VIT_09s0002g00320 – Pectinesterase in Vitis vinifera

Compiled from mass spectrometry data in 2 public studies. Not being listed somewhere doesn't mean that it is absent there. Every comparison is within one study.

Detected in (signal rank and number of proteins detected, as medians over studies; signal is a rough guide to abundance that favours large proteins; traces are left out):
* leaf petiole [rank 140 of 3900 (1 study)]
* leaf petiole (Vitis vinifera with Grapevine red blotch virus) [rank 200 of 4000 (1 study)]
* leaf [rank 1600 of 2300 (1 study)]

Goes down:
* berry mesocarp of Niagara Rosada grapevine; veraison vs pre-veraison: 3.5× (n=3)
* berry mesocarp of Niagara Rosada grapevine; post-veraison vs pre-veraison: quantified only in Pre-veraison (n=3)
* berry mesocarp of Niagara Rosada grapevine; post-veraison vs veraison: quantified only in Veraison (n=3)